OAS1 – 2'-5'-oligoadenylate synthase 1, Homo sapiens

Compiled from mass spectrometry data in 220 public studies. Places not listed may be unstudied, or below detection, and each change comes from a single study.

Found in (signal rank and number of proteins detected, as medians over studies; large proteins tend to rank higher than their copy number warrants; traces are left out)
• OE19 cells — no. 140 of 3200 (1 study)
• MUTZ-3 cells — no. 180 of 4200 (1 study)
• MCF7-TR cells — no. 410 of 3100 (1 study)
• adipocytes — no. 480 of 3000 (1 study)
• LS1034 cells — no. 1100 of 7900 (1 study)
• SW1990 cells — no. 1100 of 7000 (1 study)
• intermediate monocytes — no. 930 of 4100 (1 study)
• pancreatic ductal adenocarcinoma cells — no. 560 of 1400 (1 study)
• RPMI 8226 cells — no. 1100 of 4900 (1 study)
• OE33 cells — no. 1100 of 4600 (2 studies, 800 to 1400)
• HPAC cells — no. 810 of 2400 (3 studies, 800 to 1600)
• NB4 cells — no. 1000 of 3800 (1 study)
• OSU-CLL cells — no. 530 of 840 (1 study)
• HFF-1 cells (Homo sapiens with Human betaherpesvirus 5) — no. 1300 of 5100 (1 study)
• microglia — no. 1700 of 7200 (1 study)
• RT-112 cells — no. 1100 of 2600 (1 study)
• THP-1 cells (Homo sapiens with Mycobacterium marinum) — no. 1200 of 3100 (1 study)
• monocyte-derived macrophages — no. 1700 of 5700 (5 studies, 770 to 3800)
• HPAF-II cells — no. 1200 of 2700 (3 studies, 960 to 2200)
• jejunal enterocytes — no. 1900 of 6200 (1 study)
• H1944 cells — no. 1300 of 2700 (1 study)
• AsPC-1 cells — no. 2100 of 6700 (1 study)
• colon goblet cells — no. 2100 of 6800 (1 study)
• head and neck squamous cell carcinoma tumor — no. 2500 of 9200 (1 study)
• placenta barrier model — no. 2200 of 7000 (1 study)
• nasal epithelium ALI culture (Homo sapiens with Severe acute respiratory syndrome coronavirus 2) — no. 1800 of 4300 (1 study)
• GAMG cells — no. 2200 of 6600 (1 study)
• pancreatic cancer cell lines — no. 1600 of 3500 (1 study)
• THP-1 macrophages — no. 2000 of 5500 (5 studies, 1000 to 4300)
• OCI-Ly1 cells — no. 2500 of 7900 (1 study)
• LS174T cells — no. 2200 of 6000 (1 study)
• fibroblasts — no. 2400 of 7600 (1 study)
• monocytes — no. 1500 of 2800 (3 studies, 1000 to 2300)
• iPSC-derived microglia — no. 2000 of 5000 (2 studies, 1000 to 3100)
• glioblastoma stem cells — no. 1500 of 2500 (1 study)
• intestinal organoid monolayers (Homo sapiens with microbial community) — no. 2400 of 6300 (1 study)
• MCF7 and T47D cells — no. 2600 of 7400 (1 study)
• Caco-2 cells — no. 2600 of 7400 (1 study)
• breast tumor — no. 1700 of 3200 (2 studies, 1000 to 2400)
• monocytes (Homo sapiens with Zika virus) — no. 1600 of 2800 (1 study)
• hepatocytes — no. 2100 of 4600 (4 studies, 1800 to 2400)
• H460 cells — no. 1700 of 3000 (1 study)
• KM12C cells — no. 2600 of 6800 (1 study)
• RERF-LC-KJ cells — no. 1800 of 3300 (1 study)
• BT40 cells — no. 2200 of 4600 (1 study)
• skin organoid epidermis — no. 2700 of 7100 (1 study)
• LM3 cells — no. 2400 of 5300 (1 study)
• THP-1 cells — no. 2600 of 6200 (3 studies, 1900 to 3400)
• Burkitt lymphoma tumor — no. 2300 of 4900 (1 study)
• A549 cells (Homo sapiens with Influenza A virus) — no. 2900 of 7300 (2 studies, 2200 to 3500)
• HCCLM3 cells — no. 2600 of 5800 (1 study)
• jejunal mucosa — no. 2700 of 6400 (1 study)
• HUVEC — no. 2900 of 7300 (2 studies, 2800 to 3000)
• meibomian gland carcinoma cells — no. 2100 of 3800 (1 study)
• Capan-2 cells — no. 2500 of 4900 (1 study)
• patient-derived tumoroids — no. 2900 of 6600 (1 study)
• LPS141 cells — no. 2900 of 6600 (1 study)
• urinary bladder — no. 2000 of 3100 (2 studies, 810 to 3200)
• umbilical vein endothelial cells — no. 2900 of 6500 (1 study)
• tumor pericytes — no. 2700 of 5600 (1 study)
• CD8+ T cells — no. 2000 of 2900 (1 study)
• organotypic epidermis — no. 3000 of 6700 (1 study)
• colon mucosa — no. 2400 of 4200 (1 study)
• mesenchymal stem cells — no. 3100 of 6800 (1 study)
• Ramos cells — no. 2800 of 5500 (4 studies, 2300 to 4000)
• valve interstitial cells — no. 3200 of 7600 (1 study)
• HT-29 cells — no. 3600 of 9100 (3 studies, 2100 to 4100)
• colorectal tumor — no. 3400 of 8000 (2 studies, 2800 to 4000)
• astrocytes (Homo sapiens with Severe acute respiratory syndrome coronavirus 2) — no. 2900 of 5600 (1 study)
• KM12 cells — no. 2900 of 5500 (2 studies, 1900 to 3900)
• liver metastasis — no. 3300 of 7000 (1 study)
• peripheral blood mononuclear cells — no. 3000 of 5900 (1 study)
• bronchoalveolar lavage fluid — no. 2700 of 4600 (1 study)
• MCF7 cells — no. 3400 of 7400 (8 studies, middle half 2200 to 4100)
• A549-hACE2 cells (Homo sapiens with Severe acute respiratory syndrome coronavirus 2) — no. 3200 of 6700 (1 study)
• liver — no. 2800 of 4900 (5 studies, 2700 to 4100)
• iPSC-derived macrophages — no. 3400 of 7200 (2 studies, 2500 to 4200)
• bronchial epithelial cells (Homo sapiens with Severe acute respiratory syndrome coronavirus 2) — no. 2900 of 5400 (1 study)
• melanoma — no. 3400 of 7300 (1 study)
• BT-549 cells — no. 3400 of 7000 (1 study)
• EA.hy926 cells — no. 3600 of 7900 (2 studies, 2800 to 4400)
• colon organoids — no. 3600 of 7400 (1 study)
• A549-hACE2 cells — no. 3400 of 6700 (1 study)
• Ewing sarcoma cells — no. 3600 of 7300 (1 study)
• astrocytes (Homo sapiens with Human immunodeficiency virus 1 with Severe acute respiratory syndrome coronavirus 2) — no. 3200 of 5600 (1 study)
• lung — no. 4200 of 9800 (2 studies, 3800 to 4700)
• MDA-MB-468 cells — no. 4000 of 8800 (2 studies, 2800 to 5200)
• NCI-H929 cells — no. 4000 of 8500 (1 study)
• LS180 cells — no. 4500 of 11000 (1 study)
• pancreas — no. 3500 of 6400 (2 studies, 2900 to 4100)
• acute myeloid leukemia cells — no. 2900 of 4300 (1 study)
• astrocytes — no. 3300 of 5600 (1 study)
• bronchial epithelial cells — no. 3300 of 5500 (1 study)
• prostate cancer organoids — no. 3800 of 7100 (1 study)
• KM12SM cells — no. 3700 of 6700 (1 study)
• keratinocytes — no. 2900 of 4300 (1 study)
• AGS cells — no. 3300 of 5300 (3 studies, 2400 to 3900)
• pleura — no. 3400 of 5500 (1 study)
• SCaBER cells — no. 3300 of 5400 (1 study)
• CD4+ CAR-T cells — no. 3300 of 5100 (1 study)
• lung tumor — no. 3800 of 6600 (3 studies, 2300 to 4600)
• breast — no. 3600 of 5900 (1 study)
• A549 cells — no. 3800 of 6400 (7 studies, 960 to 4800)
• GP2d cells — no. 3900 of 6700 (1 study)
• CD8+ CAR-T cells — no. 3900 of 6400 (1 study)
• A549-ACE2 cells — no. 3600 of 5700 (1 study)
• colorectal cancer organoids — no. 3800 of 6200 (1 study)
• MM.1S cells — no. 4100 of 7000 (3 studies, 3400 to 4500)
• exocrine pancreas parenchyma — no. 3700 of 5900 (1 study)
• DKFZ-BT40 cells — no. 3700 of 5600 (1 study)
• K029A cells — no. 4000 of 6600 (1 study)
• PSN1 cells — no. 4600 of 8900 (1 study)
• JeKo-1 cells — no. 3600 of 5500 (1 study)
• SU.86.86 cells — no. 4300 of 7900 (1 study)
• cultured cancer cells — no. 4500 of 8300 (1 study)
• SD-1 cells — no. 3700 of 5700 (1 study)
• KM12L4a cells — no. 3800 of 5600 (1 study)
• ovarian tumor — no. 4300 of 7300 (3 studies, 3900 to 4300)
• pancreatic stroma — no. 3700 of 5300 (1 study)
• Calu-3 cells (Homo sapiens with Severe acute respiratory syndrome coronavirus 2) — no. 4400 of 7500 (2 studies, 3600 to 5100)
• bronchial epithelial cells (Homo sapiens with Severe acute respiratory syndrome-related coronavirus) — no. 3700 of 5400 (1 study)
• A549-ACE2 cells (Homo sapiens with Severe acute respiratory syndrome coronavirus 2) — no. 3800 of 5700 (1 study)
• COR-L24 cells — no. 4700 of 8500 (1 study)
• bone marrow mesenchymal stromal cells — no. 3900 of 5800 (1 study)
• A549 cells (Homo sapiens with Simian adenovirus Y25 with Severe acute respiratory syndrome coronavirus 2) — no. 4100 of 6400 (1 study)
• pancreatic tumor — no. 4700 of 8200 (2 studies, 4400 to 4900)
• intestinal epithelial cell monolayers — no. 3800 of 5500 (1 study)
• CD4+ T cells — no. 4600 of 7700 (2 studies, 4000 to 5100)
• synovial fibroblasts — no. 4000 of 6000 (1 study)
• pericytes — no. 4400 of 6500 (1 study)
• HMy2.C1R cells — no. 4800 of 7700 (1 study)
• THP-1 macrophages (Homo sapiens with Vaccinia virus) — no. 4700 of 7200 (1 study)
• urothelial cells (Homo sapiens with BK polyomavirus) — no. 4900 of 7500 (1 study)
• CD34+ hematopoietic stem/progenitor cells — no. 4800 of 7000 (1 study)
• BT-20 cells — no. 5200 of 8100 (1 study)
• urothelial cells — no. 5100 of 7500 (1 study)
• HaCaT cells — no. 5800 of 9000 (2 studies, 5800 to 5900)
• SK-MEL-28 cells — no. 6500 of 11000 (1 study)

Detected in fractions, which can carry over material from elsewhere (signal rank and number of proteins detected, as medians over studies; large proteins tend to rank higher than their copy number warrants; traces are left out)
• pancreatic cancer cell lines, cell surface — no. 810 of 3600 (1 study)
• pancreatic cancer cell lines, nucleus — no. 760 of 2800 (1 study)

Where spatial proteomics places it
• endoplasmic reticulum — THP-1 cells

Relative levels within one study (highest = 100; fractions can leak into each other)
• HCC1187 cells 100, BT-549 cells 82, HCC1937 cells 69, LCC2 cells 39, down to SK-BR-3 cells 22
• HCC1937 cells 100, MDA-MB-468 cells 48, BT-549 cells 35, MDA-MB-453 cells 33, down to HCC1599 cells 23
• hepatocytes 100, Kupffer cells 21, liver sinusoidal endothelial cells 12
• SK-MEL-3 cells 100, G-361 cells 13, SH-4 cells 6, RPMI-7951 cells 2, down to A375 cells 1
• CCRF-SB cells 100, COG-LL-356h cells 95, MN-60 cells 48, COG-LL-355h cells 43, down to COG-LL-317 cells 6
• HPAC cells 100, SW1990 cells 67, AsPC-1 cells 33, Panc 10.05 cells 10, down to MIA PaCa-2 cells 1
• PLC/PRF/5 cells 100, HuH-1 cells 55, PH5CM-LTb1 cells 6, PH5CH-LTm cells 5
• NCI-H1437 cells culture medium 100

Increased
• NS1 G184R vs NS1 G184 virus (S103/I106 background) — human A549 cells — 1.9x (n=6)
• NS1 G184R vs NS1 G184 virus (F103/M106 background) — human A549 cells — quantified only in FM G184R (n=6)
• NS1 G184R vs NS1 G184 virus (dsRNA-binding mutant, F103/M106 background) — human A549 cells — quantified only in dsRBD mutant FM G184R (n=6)
• IFNα (500 U/ml, 16 h) vs no IFNα, in V5-EGFP expressing cells — human A549 cells expressing doxycycline-induced V5-tagged proteins — 30x (n=3)
• influenza A virus infection (18 h) vs mock — human A549 cells — 5.1x (n=3)
• wild-type IFN-beta 1x vs mock — human A549 lung epithelial cells carrying an ISG15-promoter Renilla reporter (AIR cells) — 5.3x (n=3)
• wild-type IFN-beta 10x vs mock — human A549 lung epithelial cells carrying an ISG15-promoter Renilla reporter (AIR cells) — 11x (n=3)
• IFN-beta deltaS13 1x vs mock — human A549 lung epithelial cells carrying an ISG15-promoter Renilla reporter (AIR cells) — 10x (n=3)
• IFN-beta deltaS13 10x vs mock — human A549 lung epithelial cells carrying an ISG15-promoter Renilla reporter (AIR cells) — 16x (n=3)
• IFN-beta deltaS13 vs wild-type IFN-beta, both at 1x dose — human A549 lung epithelial cells carrying an ISG15-promoter Renilla reporter (AIR cells) — 1.9x (n=3)
• DZNep vs vehicle, SARS-CoV infected — human A549-ACE2 cells — 1.8x (n=4)
• DZNep vs vehicle, SARS-CoV-2 infected — human A549-ACE2 cells — 2.2x (n=4)
• 3D culture vs 2D adherent culture, control shGFP cells — human A673 Ewing sarcoma cells — 1.5x (n=3)
• nsp15 H235A EndoU mutant vs wild-type SARS-CoV-2 (72 h) — human stem cell-derived lung alveolar type II epithelial cells — 4.2x (n=3)
• nsp15 K290A EndoU mutant vs wild-type SARS-CoV-2 (72 h) — human stem cell-derived lung alveolar type II epithelial cells — 4.9x (n=3)
• TGS1 knockdown vs control shRNA — human acute myeloid leukaemia cells — 2.4x (n=3)
• EBV infection (2 days) vs uninfected — primary B cells isolated from human peripheral blood and cultured — 1.9x (n=3)
• EBV infection (4 days) vs uninfected — primary B cells isolated from human peripheral blood and cultured — 2.1x (n=3)
• EBV infection (7 days) vs uninfected — primary B cells isolated from human peripheral blood and cultured — 2.5x (n=3)
• EBV infection (14 days) vs uninfected — primary B cells isolated from human peripheral blood and cultured — 2.6x (n=3)
• EBV infection (28 days) vs uninfected — primary B cells isolated from human peripheral blood and cultured — 2.9x (n=3)
• interferon gamma vs untreated — cultured human brain endothelial cells — 9.1x (n=3)
• triple-negative breast tumor vs matched adjacent non-tumor tissue — surgically resected breast tissue from patients with triple-negative breast cancer — 3x (n=9)
• KIF3A knockdown vs control siRNA — human BT-12 atypical teratoid/rhabdoid tumor cells — 4.8x (n=4)
• RS-35d (20 µM, 24 h) vs DMSO vehicle — human BxPC-3 pancreatic ductal adenocarcinoma cells — 10x (n=3)
• TNFa-mix vs untreated — human Caco-2 cells — 14x (n=6)
• SARS-CoV-2 infection (24 h) vs mock — human Caco-2 cells — 2.2x (n=3)
• ancestral SARS-CoV-2 (3 days) vs UV-inactivated ancestral virus — human Calu-3 lung adenocarcinoma cells — 5.6x (n=3)
• ancestral SARS-CoV-2 (3 days) vs not infected — human Calu-3 lung adenocarcinoma cells — 6x (n=3)
• alpha variant SARS-CoV-2 (3 days) vs not infected — human Calu-3 lung adenocarcinoma cells — 4.8x (n=3)
• ancestral SARS-CoV-2 (7 days) vs UV-inactivated ancestral virus — human Calu-3 lung adenocarcinoma cells — 2.2x (n=3); this study has 2 more such comparisons
• 100 U interferon-beta vs vehicle at time point 6 — primary human CD4 T cells — 3.9x (n=4)
• 1000 U interferon-beta vs vehicle at time point 6 — primary human CD4 T cells — 4.3x (n=4)
• 100 U interferon-beta vs vehicle at time point 7 — primary human CD4 T cells — 14x (n=4)
• 1000 U interferon-beta vs vehicle at time point 7 — primary human CD4 T cells — 15x (n=4)
• differentiated cells vs stem cells — differentiated epithelial cells of human colon organoids grown in vitro vs stem cells of human colon organoids grown in vitro — 1.8x (n=3)
• STM METTL3 inhibitor vs DMSO — cultured human cells — 1.7x (n=4)
• rosiglitazone vs solvent control — adipocytes differentiated in culture from stromal vascular fraction cells of human subcutaneous adipose tissue — quantified only in rosiglitazone (n=7)
• DRESS vs healthy skin — pan-cytokeratin-positive keratinocytes laser-microdissected from FFPE skin biopsies of people — quantified only in DRESS (n=5)
• toxic epidermal necrolysis vs healthy skin — pan-cytokeratin-positive keratinocytes laser-microdissected from FFPE skin biopsies of people — quantified only in TEN (n=5)
• Sendai virus infection vs uninfected — subcellular fractions of human fibroblast cells — 2.8x (n=3)
• Sendai virus (6 h) vs uninfected — human fibroblast cells — 1.7x (n=2)
• Sendai virus (8 h) vs uninfected — human fibroblast cells — 2.7x (n=2)
• LAMP2A knockdown vs control — patient-derived human glioblastoma stem cells — 3.4x (n=4)
• IL-1β vs vehicle control — human HaCaT keratinocyte cell pellets — 4.3x (n=5)
• TNF-α vs vehicle control — human HaCaT keratinocyte cell pellets — 6.8x (n=5)
• USP18 knockout vs wild type, both treated with IFN — human HAP1 cells — 2.7x (n=3)
• IFNα2a vs untreated, in USP18 knockout — human HAP1 cells — quantified only in KO + IFN (n=3)
• HCMV infection (72 h) vs mock, in wild-type cells — human HFF-1 foreskin fibroblasts — quantified only in WT HCMV 72h (n=4)
• HCMV infection (72 h) vs mock, in ZAP knockout cells — human HFF-1 foreskin fibroblasts — quantified only in KO HCMV 72h (n=4)
• 2D monolayer vs 3D enteroid, both in organoid growth medium — human enteroid-derived intestinal epithelial cell monolayers vs human 3D intestinal enteroids — quantified only in 2D OGM (n=3)
• TNFα and IL-1β stimulation (7 days) vs unstimulated — small extracellular vesicles from the supernatant of human iPSC-derived astrocytes — quantified only in TNFα+IL-1β D7 (n=5)
• day 17 of differentiation vs day 0 — human induced pluripotent stem cells differentiated into keratinocytes in culture — quantified only in Day 17 (n=5)
• passage 0 vs day 17 of differentiation — human induced pluripotent stem cells differentiated into keratinocytes in culture — 5.3x (n=5)
• IFNγ plus LPS vs IL-4 (48 h) — macrophages differentiated from human induced pluripotent stem cells — 1.6x (n=3)
• LPS (6 h) vs unstimulated — human iPSC-derived macrophages (KOLF2 line) differentiated in culture — 1.7x (n=3)
• apical-out suspension culture vs Matrigel culture, both in differentiation medium for 6 days — human jejunal enteroids derived from adult stem cells — 3.9x (n=4)
• CTL019 CAR-T cells (3 days) vs no CAR-T cells, non-targeting control — human JeKo-1 mantle cell lymphoma cells with CRISPR activation — 1.5x (n=3)
• erdafitinib-resistant vs parental — human JMSU1 bladder cancer cells — 2.2x (n=3)
• co-culture with neural progenitor cells vs spheroids alone — human MCF-7 breast cancer cells FACS-sorted from 3D spheroids — 3x (n=4)
• CDS2 knockout vs control sgRNA — human MCF7 breast cancer cells — 9.4x (n=4)
• palbociclib (7 days) vs DMSO, in serum-containing medium — human MDA-MB-231 breast cancer cells — 1.7x (n=2)
• palbociclib (7 days) vs DMSO, serum-free medium for the last 24 h — human MDA-MB-231 breast cancer cells — 1.5x (n=3)
• doxycycline-induced EWSR1-FLI1 knockdown vs untreated — human MHH-ES-1 Ewing sarcoma cells with doxycycline-inducible EWSR1-FLI1 shRNA — 2.2x (n=3)
• YKL-06-102 (24 h) vs DMSO — human MM.1S multiple myeloma cells — 1.4x (n=2)
• M1 polarization (LPS + IFN-gamma) vs M2 polarization (IL-4 + IL-13) — in vitro polarized macrophages derived from blood monocytes of healthy donors — 4x (n=3)
• SARS-CoV-2 infection (72 h) vs mock infection — primary human nasal epithelial cells differentiated at air-liquid interface — 6.1x (n=6)
• day 59 duct-like organoids vs day 13 pancreatic progenitors — pancreatic cells differentiated in vitro from human embryonic stem cell line HUES8 — 4.3x (n=3)
• JNJ-64619178 plus indisulam (96 h) vs DMSO — human PSN1 pancreatic cancer cells — 1.8x (n=8)
• rosiglitazone vs DMSO (4 days) — in vitro differentiated human SGBS adipocytes — 5.3x (n=4)
• 10 µM AKR1C1 inhibitor vs DMSO (4 days) — in vitro differentiated human SGBS adipocytes — 2.2x (n=4)
• 10 µM BPS vs DMSO (4 days) — in vitro differentiated human SGBS adipocytes — 1.9x (n=4)
• 10 µM TBBPS vs DMSO (4 days) — in vitro differentiated human SGBS adipocytes — 3.7x (n=4); this study has 5 more such comparisons
• 500 nM decitabine vs untreated — human SKOV3-IP1 ovarian cancer cells — quantified only in decitabine (n=3)
• hypoxia vs normoxia, both at pH 7.4 — human SW1222 colorectal cancer cells — 1.8x (n=3)
• hypoxia vs normoxia, both at pH 6.4 — human SW1222 colorectal cancer cells — 1.9x (n=3)
• Semliki Forest virus infection vs mock — human THP-1 cells — quantified only in SFV infected (n=4)
• interferon alpha (10 ng/mL, 16 h) vs untreated — human THP-1 monocytic cells — 2.8x (n=3)
• LPS (100 ng/ml, 8 h) vs unstimulated — PMA-differentiated human THP-1 cells expressing dCas9-KRAB (CRISPRi) — 5x (n=6)
• 40 nM bis-HTE-dd-cGAMP for 18 h vs untreated — human THP-1 monocytic cells — quantified only in bis-HTE-dd-cGAMP (n=4)
• heat-inactivated MVA (12 h) vs mock-infected (12 h) — PMA-differentiated human THP-1 macrophages — 4.4x (n=2)
• LPS + IFNγ (48 h) vs PBS control — PMA-differentiated human THP-1 macrophages — 19x (n=4)
• M1-like polarization (IFN-gamma + LPS) vs M0 macrophages — PMA-differentiated human THP-1 macrophages — 3.5x (n=3)
• tRNALeu(TAA) transfection vs no tRNA, both with 100 nM camptothecin — human TOV-112D ovarian cancer cells treated with transfection reagent — quantified only in CPT + tRNALeu (n=3)

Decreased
• osteogenic induction for 14 days vs growth medium (day 0), mock control cells — human ASC/TERT1 adipose-derived mesenchymal stem cells carrying an empty vector — 3.5x (n=3)
• 48 h after BCR stimulation vs before stimulation — primary chronic lymphocytic leukemia B cells from peripheral blood of patients, cultured ex vivo — 2.8x (n=6)
• doxycycline-induced EWSR1-FLI1 knockdown vs untreated — human EW-24 Ewing sarcoma cells with doxycycline-inducible EWSR1-FLI1 shRNA — 1.7x (n=3)
• hydrocortisone (2.75 µM, 48 h) vs vehicle — human H1944 lung adenocarcinoma cells grown after hormone deprivation — 2.4x (n=3)
• gefitinib-resistant HCC827/GR vs parental HCC827 — human HCC827 lung adenocarcinoma cells — quantified only in HCC827 parental (n=3)
• acetaminophen plus interleukin-6 vs interleukin-6 alone — human HepG2 hepatoma cells — 1.8x (n=3)
• diclofenac plus interleukin-6 vs interleukin-6 alone — human HepG2 hepatoma cells — 1.8x (n=3)
• acetaminophen vs DMSO vehicle — human HepG2 hepatoma cells — 2.2x (n=3)
• diclofenac vs DMSO vehicle — human HepG2 hepatoma cells — 2.3x (n=3)
• JMJD5 knockout vs wild type — human HepG2 cells — 1.7x (n=3)
• pitavastatin (24 h) vs DMSO — human K029A melanoma cells — 1.4x (n=3)
• pitavastatin (24 h) vs DMSO, in BRAF-inhibitor resistant cells — human K029A melanoma cells — 1.3x (n=3)
• chronic BRAF-inhibitor resistant vs parental, both DMSO-treated — human K029A melanoma cells — 5.1x (n=3)
• co-culture with MDA-MB-231 cells (24 h, Transwell) vs culture alone — human MCF7 breast cancer cells — 1.4x (n=3)
• long-term estrogen-deprived (LTED) vs parental, both serum-starved and unstimulated — human MCF7 breast cancer cells — quantified only in parental 0 min (n=3)
• tamoxifen-resistant (TAMR) vs parental, both serum-starved and unstimulated — human MCF7 breast cancer cells — quantified only in parental 0 min (n=3)
• long-term estrogen-deprived (LTED) cells in their own estrogen-free medium vs parental cells in normal medium — human MCF7 breast cancer cells — quantified only in parental (n=3)
• tamoxifen-resistant (TAMR) cells with 4-hydroxytamoxifen vs parental cells in normal medium — human MCF7 breast cancer cells — quantified only in parental (n=3)
• long-term estrogen deprivation vs parental regular medium — human MCF7 breast cancer cells — 1.9x (n=3)
• radioresistant OE33R vs parental radiosensitive OE33P — human OE33 oesophageal adenocarcinoma cells — 3.7x (n=4)
• β-boswellic acid (50 µM, 48 h) vs untreated — human PC-3 prostate cancer cells — 2.7x (n=3)
• late-stage vs early-stage model — bioprinted 3D vascularized placenta barrier tissue models made from primary human trophoblasts and stroma cells — 6.7x (n=3)
• 2-bromopalmitate vs DMSO vehicle — PMA-differentiated human THP-1 macrophages stimulated with LPS and IFNγ for 3 h — 1.7x (n=3)
• TBXT-inhibiting DARPin D4 vs control DARPin E3_5, both with non-targeting sgRNA — human UM-Chor1 chordoma cells expressing Cas9 — 5.4x (n=3)
• TBXT-inhibiting DARPin D4 vs control DARPin E3_5, both with IGFBP3 knockout — human UM-Chor1 chordoma cells expressing Cas9 — 3.7x (n=3)

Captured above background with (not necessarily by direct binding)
• V5-OAS1 pull-down vs V5-EGFP pull-down, both after IFNα — anti-V5 pull-downs from human A549 cells expressing doxycycline-induced V5-tagged proteins — 1600x (n=3)
• YFP-PML pull-down vs wild-type control pull-down, both untreated — anti-GFP nanobody pull-downs from nuclear extracts of human U2OS cells — quantified only in YFP-PML untreated (n=4)

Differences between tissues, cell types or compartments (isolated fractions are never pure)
• immune-enriched vs tumor-enriched cellular neighborhood — archival FFPE triple-negative breast cancer tissue, laser-microdissected cellular neighborhoods — 2.1x higher (n=4)
• immortalized HCMEC/D3 cells vs primary HBMVEC — Homo sapiens — 3.1x higher (n=3)
• hepatic stellate cells vs hepatocytes — Homo sapiens — quantified only in Hepatocytes (n=3)
• HUVECs vs iPSCs — Homo sapiens — quantified only in HUVEC (n=3)
• liver sinusoidal endothelial cells vs hepatocytes — Homo sapiens — 8.3x lower (n=3)
• monocytes vs CD8+ T cells — Homo sapiens — quantified only in Monocytes (n=4)

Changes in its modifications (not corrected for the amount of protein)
• K57 GlyGly(K) remnant of ubiquitin and ISG15 conjugation (P00973): ISG15 knockdown vs control — lipid droplets isolated from oleic acid-treated, Mycobacterium tuberculosis-infected human THP-1 macrophages — 5.6x lower (n=3)
• K66 GlyGly(K) remnant of ubiquitin and ISG15 conjugation (P00973): ISG15 knockdown vs control — lipid droplets isolated from oleic acid-treated, Mycobacterium tuberculosis-infected human THP-1 macrophages — 4.2x lower (n=3)
• S50 phosphorylation (P00973): 30 min anti-IgM stimulation vs unstimulated, both with DMSO solvent — human BL-2 Burkitt lymphoma cells — 3.5x higher (n=2)